PE 41:7

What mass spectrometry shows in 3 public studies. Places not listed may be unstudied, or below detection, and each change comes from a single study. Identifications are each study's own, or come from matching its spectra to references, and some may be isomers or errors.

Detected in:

- basal ganglia (Mus musculus)	2 studies
- cerebellum (Mus musculus)	2 studies
- cerebral cortex (Mus musculus)	2 studies
- hippocampus (Mus musculus)	2 studies
- hypothalamus (Mus musculus)	2 studies
- medulla (Mus musculus)	2 studies
- midbrain (Mus musculus)	2 studies
- olfactory bulb (Mus musculus)	2 studies
- pons (Mus musculus)	2 studies
- thalamus (Mus musculus)	2 studies
- frontal cortex (Homo sapiens)	1 study

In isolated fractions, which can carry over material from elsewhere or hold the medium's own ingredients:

- frontal cortex, extracellular vesicles (Homo sapiens)	1 study